Oryza sativa Os05g0358400 protein (Os05g0358400)

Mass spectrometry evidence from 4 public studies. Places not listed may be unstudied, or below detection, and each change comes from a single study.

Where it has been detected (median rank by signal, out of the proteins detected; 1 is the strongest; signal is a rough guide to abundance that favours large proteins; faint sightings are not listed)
leaf	rank 2200 of 8200 (2 studies, 2200 to 2300)
shoot	rank 2000 of 4300 (1 study)
shoot (Oryza sativa with Rhizoctonia solani)	rank 2000 of 4300 (1 study)
seedling	rank 2400 of 4200 (1 study)